== Mrpl9 Large ribosomal subunit protein bL9m in Mus musculus [Q99N94] ==

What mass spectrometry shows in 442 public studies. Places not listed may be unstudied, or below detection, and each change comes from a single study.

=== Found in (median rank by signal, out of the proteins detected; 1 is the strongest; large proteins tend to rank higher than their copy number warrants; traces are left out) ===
• kidney tubules — #720 of 6100 (2 studies, 660 to 780)
• Th17 cells — #1100 of 6000 (1 study)
• intestinal epithelial cells — #1200 of 7300 (1 study)
• MEF cells — #1100 of 5100 (1 study)
• left ventricle — #1100 of 4900 (3 studies, 730 to 1400)
• primary neurons — #1600 of 9200 (1 study)
• small intestine epithelium — #1100 of 4200 (2 studies, 1100 to 1200)
• IMG microglial cells — #1500 of 7700 (2 studies, 1400 to 1700)
• right ventricle — #1200 of 5000 (2 studies, 1100 to 1400)
• cardiac outflow tract — #1400 of 6200 (1 study)
• hepatocytes — #1500 of 6600 (3 studies, 850 to 2000)
• Neuro-2a cells — #1400 of 5200 (4 studies, 1200 to 1500)
• intestinal crypts — #1300 of 4100 (1 study)
• brown adipose tissue — #1400 of 4600 (9 studies, middle half 1300 to 1400)
• Th2 cells — #1800 of 7200 (2 studies, 1500 to 2000)
• C2C12 myotubes — #1300 of 3800 (3 studies, 1000 to 2400)
• heart left ventricle — #1400 of 4200 (5 studies, 840 to 1800)
• small intestine — #1800 of 6900 (1 study)
• C2C12 cells — #1700 of 6100 (2 studies, 1300 to 2100)
• MIN6 cells — #2000 of 8300 (1 study)
• CGR8 cells — #1700 of 6000 (1 study)
• J774A.1 cells — #1700 of 5900 (1 study)
• RAW264.7 cells — #1600 of 5100 (4 studies, 1300 to 2800)
• NSC-34 cells — #1800 of 6300 (1 study)
• T cells — #1800 of 6100 (3 studies, 1800 to 2600)
• N9 microglia — #1900 of 6300 (1 study)
• anterior presomitic mesoderm — #2000 of 7500 (1 study)
• pancreatic epithelial cells — #1800 of 5400 (1 study)
• neuroblastoma tumor — #2200 of 8200 (2 studies, 1900 to 2600)
• adipose tissue — #2000 of 6500 (1 study)
• quadriceps muscle — #1400 of 3100 (3 studies, 1200 to 2300)
• skeletal muscle fibers — #1100 of 1800 (1 study)
• heart infarct border zone — #1300 of 2900 (1 study)
• soleus muscle — #1700 of 4800 (5 studies, 1200 to 2100)
• large intestine — #2200 of 7300 (1 study)
• pancreatic cancer cells — #2100 of 7100 (1 study)
• heart — #1600 of 4100 (27 studies, middle half 1200 to 1900)
• CD8+ T cells — #2100 of 6700 (11 studies, middle half 1800 to 2300)
• posterior presomitic mesoderm — #2200 of 7400 (1 study)
• KP-1 cells — #1600 of 3600 (1 study)
• muscle stem cells — #2200 of 6900 (1 study)
• BV-2 cells — #2000 of 6200 (3 studies, 1900 to 3000)
• somites — #2300 of 7500 (1 study)
• right atrium — #1900 of 5500 (1 study)
• immortalized bone marrow-derived macrophages — #1700 of 4400 (5 studies, 1500 to 2800)
• primary myoblasts — #1900 of 5000 (2 studies, 1400 to 2400)
• hematopoietic progenitor cells — #2200 of 6600 (1 study)
• colon epithelium (Mus musculus with Citrobacter rodentium) — #2200 of 6300 (1 study)
• CD4+ T cells — #2300 of 7100 (6 studies, 1600 to 3200)
• intestinal organoids — #1800 of 4600 (3 studies, 1300 to 2200)
• jejunum — #2200 of 6700 (2 studies, 1900 to 2600)
• proximal colon — #2100 of 5900 (1 study)
• tibialis anterior muscle — #1500 of 3000 (1 study)
• cortical neurons — #2100 of 5800 (4 studies, 1800 to 3900)
• pluripotent stem cells — #2300 of 7000 (1 study)
• Y1 cells — #1600 of 3400 (1 study)
• dorsal root ganglion — #2600 of 8800 (2 studies, 2600 to 2700)
• immortalized macrophages — #2000 of 4900 (1 study)
• cardiomyocytes — #1800 of 3900 (2 studies, 980 to 2500)
• Pfa1 cells — #1800 of 4100 (1 study)
• spinal cord neural stem cells — #2100 of 5400 (1 study)
• distal colon — #2200 of 6000 (1 study)
• gastric epithelial cells — #1900 of 4400 (1 study)
• mIMCD-3 cells — #2100 of 5100 (2 studies, 1600 to 2500)
• NIH-3T3 cells — #2200 of 5700 (5 studies, 2000 to 3600)
• colon epithelial cells — #2200 of 5800 (4 studies, 780 to 3000)
• iKras PDAC cells — #2100 of 5100 (1 study)
• stomach — #2600 of 7700 (3 studies, 2500 to 2900)
• colon (Mus musculus with Citrobacter rodentium) — #2000 of 4700 (1 study)
• kidney — #2200 of 5400 (18 studies, middle half 1800 to 2600)
• intestine — #2600 of 7600 (3 studies, 2600 to 3900)
• liver — #2200 of 5400 (56 studies, middle half 1900 to 2600)
• embryo — #2300 of 5700 (1 study)
• B16 cells — #2300 of 5600 (1 study)
• LLC cells — #2200 of 5500 (1 study)
• embryonic fibroblasts — #2500 of 6500 (17 studies, middle half 1800 to 3100)
• cerebellum — #2400 of 6000 (3 studies, 1200 to 3200)
• kidney glomerulus — #2900 of 8800 (1 study)
• ileum — #2400 of 6100 (1 study)
• GT1-7 cells — #1900 of 3700 (1 study)
• LM3 cells — #2400 of 5800 (1 study)
• activated B cells — #2800 of 7800 (2 studies, 2400 to 3200)
• KPK cells — #1900 of 3700 (1 study)
• muscle-tendon junction — #1800 of 3400 (1 study)
• naive CD4+ T cells — #2100 of 4200 (2 studies, 1600 to 2500)
• glomerulus — #2300 of 5300 (2 studies, 2200 to 2500)
• kidney medullary cells — #2100 of 4200 (1 study)
• thymus — #2900 of 7800 (3 studies, 2100 to 3500)
• colon — #3000 of 8200 (4 studies, 1800 to 4100)
• circle of Willis — #2100 of 4000 (1 study)
• lymph node T cells — #2800 of 7000 (1 study)
• cortical cultures — #2200 of 4200 (1 study)
• cultured hippocampal neurons — #2200 of 4400 (1 study)
• head — #2600 of 5800 (1 study)
• BMA3.1A7 cells — #2500 of 5500 (1 study)
• naive CD8+ T cells — #2300 of 4700 (2 studies, 2000 to 2600)
• Hoxb8-FL cells — #1700 of 2600 (1 study)
• Hoxb8 progenitor cells — #2400 of 4800 (1 study)
• hippocampal neurons — #2900 of 7300 (2 studies, 1900 to 3900)
• left atrium — #2500 of 5300 (2 studies, 1600 to 3400)
• paw skin — #2900 of 6900 (2 studies, 2800 to 2900)
• gastruloids — #2500 of 5000 (1 study)
• spermatogonia — #3000 of 7300 (1 study)
• blood progenitor cells — #3200 of 8300 (1 study)
• pre-B cells — #1900 of 3100 (1 study)
• reprogrammed hepatocytes — #2200 of 3800 (1 study)
• embryo head — #3000 of 7400 (1 study)
• osteoclasts — #2100 of 3400 (1 study)
• neural stem cells — #2800 of 6500 (2 studies, 2300 to 3400)
• fibroblasts — #2800 of 6400 (2 studies, 2600 to 3100)
• spleen — #3200 of 8100 (7 studies, 2200 to 4800)
• Hepa 1-6 cells — #2800 of 6100 (2 studies, 2200 to 3400)
• bEnd.3 cells — #2600 of 5300 (2 studies, 2300 to 3000)
• skeletal muscle — #2200 of 3800 (8 studies, middle half 1800 to 2400)
• hepatoma cells — #3300 of 8600 (1 study)
• embryonic stem cells — #2500 of 5000 (21 studies, middle half 1800 to 3100)
• retinal progenitor cells — #2500 of 4700 (1 study)
• small cell lung cancer cells — #2800 of 5700 (1 study)
• mast cells — #3000 of 6600 (1 study)
• subcutaneous adipose tissue — #3400 of 8700 (1 study)
• gonadal adipose tissue — #3000 of 6400 (1 study)
• cortical astrocytes — #3000 of 6500 (1 study)
• subcutaneous white adipose tissue — #2900 of 6100 (3 studies, 2400 to 4200)
• activated CD4+ T cells — #2500 of 4600 (2 studies, 2200 to 2800)
• T-cell blasts — #2400 of 4100 (1 study)
• Ba/F3 cells — #2700 of 5300 (2 studies, 2300 to 3100)
• cytotoxic T cells — #3000 of 6600 (5 studies, 2200 to 3400)
• forebrain excitatory neurons — #2600 of 4700 (1 study)
• primary hepatocytes — #2600 of 4900 (2 studies, 2000 to 3200)
• liver-recruited macrophages — #2600 of 4600 (1 study)
• hypothalamus — #3200 of 7100 (2 studies, 2800 to 3600)
• spleen B cells — #2900 of 5900 (2 studies, 2400 to 3400)
• γδT17 cells — #3000 of 6100 (1 study)
• gonadal white adipocytes — #3300 of 7600 (1 study)
• MH22a cells — #3000 of 6300 (1 study)
• epididymal white adipose tissue — #3000 of 6200 (3 studies, 2600 to 4600)
• brainstem — #2700 of 5000 (2 studies, 1700 to 3700)
• hippocampus — #3000 of 5900 (12 studies, middle half 2800 to 3400)
• cortical cultures (Mus musculus with Human alphaherpesvirus 1) — #2500 of 4100 (1 study)
• pancreatic islets — #3600 of 8400 (3 studies, 3300 to 4500)
• spinal cord macrophages — #3600 of 8400 (1 study)
• visceral adipose tissue — #3700 of 8700 (1 study)
• cecum — #2600 of 4200 (1 study)
• bone marrow inflammatory monocytes — #3300 of 6700 (1 study)
• prefrontal cortex — #3200 of 6400 (1 study)
• ovary — #3300 of 6900 (2 studies, 2800 to 3900)
• muscle — #2400 of 3500 (1 study)
• CLU177 cells — #2600 of 4100 (1 study)
• lung adenocarcinoma cells — #3000 of 5500 (1 study)
• testis — #3700 of 8400 (3 studies, 3300 to 6700)
• embryonic cerebral cortex — #3200 of 6200 (2 studies, 3100 to 3300)
• macrophages — #3000 of 5500 (2 studies, 2800 to 3200)
• astrocytes — #3400 of 6800 (2 studies, 2900 to 3900)
• activated splenocytes — #2900 of 5000 (1 study)
• tenocytes — #3300 of 6200 (1 study)
• marginal zone B cells — #2900 of 4900 (1 study)
• splenic marginal zone B cells — #2900 of 4900 (1 study)
• striatum — #3400 of 6700 (4 studies, 2400 to 4500)
• bone marrow — #3600 of 7600 (2 studies, 2800 to 4500)
• bone marrow pro/pre-B cells — #2700 of 4200 (1 study)
• cancer-associated fibroblasts — #3100 of 5500 (1 study)
• brain — #3300 of 6100 (25 studies, middle half 2700 to 3700)
• submandibular gland — #2600 of 3900 (1 study)
• MutuDC cells — #3400 of 6400 (1 study)
• cortical neurons (Mus musculus with West Nile virus) — #3000 of 4800 (1 study)
• thoracic aorta — #3800 of 7900 (1 study)
• blastocyst — #2900 of 4400 (3 studies, 2600 to 3300)
• bone marrow-derived macrophages — #3400 of 6300 (6 studies, 2600 to 4100)
• cultured microglia — #3600 of 7000 (1 study)
• cerebral cortex — #3600 of 6900 (6 studies, 2200 to 4800)
• blood myeloid cells — #3400 of 6000 (1 study)
• preosteoclasts — #3300 of 5600 (1 study)
• spinal cord stem cell cultures — #3100 of 4900 (1 study)
• spermatocytes — #3700 of 7000 (1 study)
• E0771 cells — #3400 of 6000 (1 study)
• diaphragm — #3500 of 6100 (1 study)
• lung tumor — #3300 of 5500 (1 study)
• lung — #4100 of 8200 (6 studies, 3000 to 6400)
• round spermatids — #3800 of 7000 (1 study)
• preCFU-E bone marrow progenitors — #3100 of 4400 (1 study)
• pancreatic cancer organoids — #3400 of 5100 (1 study)
• sciatic nerve — #4000 of 7000 (3 studies, 3500 to 4300)
• B cells — #3900 of 6800 (2 studies, 3300 to 4600)
• B16-F10 cells — #4100 of 7400 (1 study)
• ML-1 cells — #4000 of 7000 (1 study)
• pancreas — #4200 of 7400 (2 studies, 4200 to 4300)
• femur — #3900 of 6200 (1 study)
• lung fibroblasts — #4200 of 7100 (1 study)
• retina — #4100 of 6700 (4 studies, 3800 to 5100)
• nucleus accumbens — #3700 of 5400 (1 study)
• pelvis — #4000 of 6100 (1 study)
• peritoneal macrophages — #4300 of 6800 (1 study)
• microglia — #4100 of 6100 (6 studies, 1700 to 4300)
• splenic red pulp macrophages — #4200 of 6400 (1 study)
• thalamus — #4900 of 8800 (1 study)
• forearm bone — #4200 of 6400 (1 study)
• brain endothelial cells — #4900 of 7200 (1 study)
• forebrain — #5200 of 7600 (1 study)
• glomeruli — #6000 of 9700 (1 study)

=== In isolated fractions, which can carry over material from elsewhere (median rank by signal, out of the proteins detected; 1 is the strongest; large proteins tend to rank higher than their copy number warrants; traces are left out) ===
• brown adipocytes, mitochondria — #220 of 3200 (1 study)
• macrophages, ribosomes — #240 of 1400 (1 study)
• neocortex, 80S ribosomes — #390 of 2200 (1 study)
• liver, mitochondria — #400 of 2000 (1 study)
• heart left ventricle, soluble fraction — #860 of 5500 (1 study)
• brown adipose tissue, mitochondria — #710 of 2900 (2 studies, 440 to 980)
• bone marrow, membranes — #1300 of 8500 (1 study)
• mesothelial cells, membranes — #1100 of 6000 (1 study)
• kidney, nuclear extract — #1200 of 7200 (1 study)
• C2C12 cells, cytoplasm — #1400 of 6900 (1 study)
• small intestinal epithelial cells, membranes — #1400 of 6400 (1 study)
• hepatic stellate cells, membranes — #1100 of 3900 (1 study)
• heart, membranes — #1300 of 4900 (1 study)
• liver, nuclear extract — #1500 of 6500 (1 study)
• C2C12 cells, nucleus — #1500 of 5800 (1 study)
• embryonic stem cells, nucleus — #1600 of 6700 (1 study)

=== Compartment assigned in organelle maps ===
• mitochondrion — cortical neurons, liver, E14TG2a cells

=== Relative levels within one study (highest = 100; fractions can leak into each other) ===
• kidney 100, lung 21, thymus 15, spleen 8
• BV-2 cells 100, cultured microglia 26, microglia 11
• liver 100, kidney 90, brain 49
• heart 100, large intestine 70, kidney 66, stomach 56, down to lung 20
• dorsal root ganglion 100, dorsal spinal cord 82, paw skin 81, sciatic nerve 40
• fractions of 4T1 cells: motile vesicles 100, blebbisomes 36, 2800 g pellet 12, large extracellular vesicles 2

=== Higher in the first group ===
• activated vs naive [primary B cells from mouse lymph nodes]: 1.7× (n=3)
• anti-CD40 + IL-4 (40 h) vs naive [B cells purified from lymph nodes of adult C57BL/6 mice]: 1.5× (n=3)
• anti-IgM + anti-CD40 (40 h) vs naive [B cells purified from lymph nodes of adult C57BL/6 mice]: 1.8× (n=3)
• anti-IgM + anti-CD40 + IL-4 (40 h) vs naive [B cells purified from lymph nodes of adult C57BL/6 mice]: 1.7× (n=3)
• anti-IgM + IL-4 (40 h) vs naive [B cells purified from lymph nodes of adult C57BL/6 mice]: 1.8× (n=3)
• blastocyst vs full-grown oocyte [blastocysts from C57BL/6J female x PWK/PhJ male mice, cultured in vitro from 8-cell embryos vs full-grown oocytes of C57BL/6J female mice]: quantified only in Blastocyst (n=2)
• CD3/CD28 activation for 48 h vs non-stimulated, empty vector [primary CD4+ T cells from mice transduced with an empty vector]: 1.5× (n=4)
• CD3/CD28 stimulation for 48 h vs not stimulated, Foxk1 knockout [CD8+ T cells from wild-type mice]: 1.7× (n=4)
• DSS colitis day 80 vs healthy [decellularized extracellular matrix of colon from mice]: 2× (n=5)
• CYLD-deficient vs wild-type, day 4 of reprogramming [mouse embryonic fibroblasts and early iPSC colonies during reprogramming with Yamanaka factors]: 1.6× (n=3)
• day 3 vs day 0 of reprogramming, CYLD-deficient [mouse embryonic fibroblasts and early iPSC colonies during reprogramming with Yamanaka factors]: 1.9× (n=3)
• Lonp1 siRNA knockdown (48 h) vs non-targeting siRNA [immortalized mouse embryonic fibroblasts]: 1.9× (n=3)
• Clpp knockout plus Lonp1 knockdown vs control [immortalized mouse embryonic fibroblasts]: 3× (n=3)
• Lonp1 siRNA knockdown vs non-targeting siRNA, both in Clpp knockout cells [immortalized mouse embryonic fibroblasts]: 2.1× (n=3)
• COX10 knockout vs wild type [gastrocnemius muscle of adult male mice]: 3.8× (n=3)
• cardiac-specific Cox10 knockout vs wild type [heart of young mice]: 1.4× (n=5)
• 4 weeks vs 1 week of age [kidney of C57BL/6J mice]: 1.5× (n=10)
• liver-specific Lonp1 knockout vs wild type [liver of mice]: 2.8× (n=3)
• 24 h activation with anti-CD3/CD28 vs resting, young mice [naive CD4+ T cells purified from spleens of mice]: quantified only in young activated (n=3)
• zygotene vs leptotene spermatocytes [sorted male germ cells from mouse testis]: 1.6× (n=3)
• cold (5 °C) vs thermoneutral (30 °C), 3 weeks [subcutaneous white adipose tissue of male C57BL/6J mice]: 3.2× (n=5)
• Mov10l1 conditional knockout vs littermate control [testes of adult mice]: 2.1× (n=5)

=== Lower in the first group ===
• rapamycin vs no rapamycin, both with anti-IgM + anti-CD40 + IL-4 [primary B cells from mouse lymph nodes, activated in culture]: 1.7× (n=3)
• high-fat diet vs normal chow diet [interscapular brown adipose tissue of mice]: 1.3× (n=4)
• Citrobacter rodentium infection (14 days) vs uninfected, in epithelial Dhps-deleted mice [isolated colonic epithelial cells of mice]: 2.2× (n=3)
• Usp30 knockout vs wild type, IL-2 maintained [in vitro activated cytotoxic T lymphocytes from mouse, maintained in IL-2]: 6× (n=4)
• Usp30 knockout vs wild type, both restimulated with anti-CD3 for 4.5 h [in vitro activated cytotoxic T lymphocytes from mouse, maintained in IL-2]: 5.2× (n=4)
• Usp30 knockout vs wild type, both restimulated with anti-CD3 for 4.5 h plus cycloheximide [in vitro activated cytotoxic T lymphocytes from mouse, maintained in IL-2]: 8.3× (n=4)
• 1.5 mM IMT (48 h) vs untreated control [mouse embryonic fibroblasts]: quantified only in control siRNA (n=4)
• serum/LIF steady state vs 2iL ground state [mouse E14Tg2a embryonic stem cells]: 1.5× (n=3)
• Ssbp1 knockout vs control [ultrapure mitochondria isolated from hearts of 17-week-old mice]: 2.4× (n=5)
• Polrmt knockout vs control [Percoll-purified mitochondria from hearts of mice]: 10× (n=9)
• Twnk knockout vs control [Percoll-purified mitochondria from hearts of mice]: quantified only in Twnk control (n=3)
• Rbm20 R636Q knock-in vs wild type [NP-40 soluble fraction of left ventricles of 14-17 week old mice]: 1.5× (n=6)
• day 4 neutrophils vs day 0 progenitors, control cells [neutrophils differentiated from mouse Hoxb8 cells for 4 days vs mouse Hoxb8 cell-derived progenitors, before differentiation]: 1.5× (n=3)
• Pam3CSK4 priming then transfected Kdo2-lipid A vs untreated [immortalized bone-marrow-derived macrophages from mice]: 2.9× (n=3)
• Pam3CSK4 priming then transfected lipid IVa vs untreated [immortalized bone-marrow-derived macrophages from mice]: quantified only in Untreated (n=3)
• unilateral ureteral obstruction vs sham operation [kidney of adult mice]: quantified only in Sham (n=5)
• IMT vs vehicle, both on a chow diet [ultrapure mitochondria isolated from liver of adult male C57BL/6N mice on a chow diet]: 6.4× (n=3)
• IMT vs vehicle, both on a high-fat diet [ultrapure mitochondria isolated from liver of adult male C57BL/6N mice on a high-fat diet]: 6.1× (n=3)
• Neisseria OMVs (50 µg/mL, 24 h) vs PBS [mouse macrophages in culture]: 1.5× (n=3)
• IgE and IL-4 vs untreated [cultured primary mouse mast cells]: 1.5× (n=4)
• IL-4 and IL-33 vs untreated [cultured primary mouse mast cells]: 1.6× (n=4)
• IgE, IL-4 and IL-33 vs untreated [cultured primary mouse mast cells]: 1.8× (n=4)
• postnatal day 15 vs day 10 [oocytes isolated from mouse ovaries]: 1.9× (n=6)
• Pkp2 conditional knockout vs control [right ventricle of mice]: 1.7× (n=5)
• CAG-TFAM overexpression vs control [skeletal muscle of C57BL/6N mice]: 3.7× (n=4)
• high-fat diet in low responders vs control diet [subcutaneous white adipose tissue of adult male C57BL/6 mice]: 1.8× (n=5)

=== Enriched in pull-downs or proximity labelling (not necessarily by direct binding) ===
• UV cross-linked vs non-cross-linked, wild type [RNA-bound peptides from brain cells of 12-week-old wild-type and R6/2 Huntington's disease model mice]: 43× (n=5)
• UV cross-linked vs non-cross-linked, R6/2 model [RNA-bound peptides from brain cells of 12-week-old wild-type and R6/2 Huntington's disease model mice]: 27× (n=5)
• Mta3-FLAG pull-down vs untagged control pull-down [anti-FLAG pull-downs from nuclear extracts of mouse E14 embryonic stem cells]: quantified only in Mta3 bait (n=3, technical repeats)
• DBT antibody IP vs IgG IP, wild-type mice [anti-DBT immunoprecipitates from heart lysates of mice]: quantified only in DBT IP WT (n=3)
• Homer1 intrabody-TurboID vs control TurboID [biotinylated proteins captured from hippocampal CA1 pyramidal neurons of mice]: 4.7× (n=4)

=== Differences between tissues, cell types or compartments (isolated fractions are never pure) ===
• MoVes vs small EVs [extracellular vesicles from mouse 4T1 breast cancer cells]: quantified only in MoVes (n=3)
• MoVes vs large EVs [extracellular vesicles from mouse 4T1 breast cancer cells]: 42× higher (n=3)
• kidney vs brain [Mus musculus]: 1.8× higher (n=2)
• kidney vs liver, ZT7 [Mus musculus nuclear extract]: 1.7× higher (n=3)
• liver vs brain [Mus musculus]: 2× higher (n=2)
• lung vs kidney [Mus musculus]: 5.3× lower (n=3)
• lung vs liver, ZT7 [Mus musculus nuclear extract]: 2.1× lower (n=3)
• lung vs liver, ZT10 [Mus musculus nuclear extract]: 4× lower (n=3)
• right atrium vs right ventricle [heart tissue of mice]: 1.8× lower (n=3)
• epithelial cell-enriched fraction vs whole jejunum tissue [Mus musculus]: 1.6× higher (n=9)
• tendon vs central muscle [soleus muscle of mice, dissected into parts]: 2.2× lower (n=4)
• thymus vs spleen [Mus musculus]: 1.6× higher (n=3)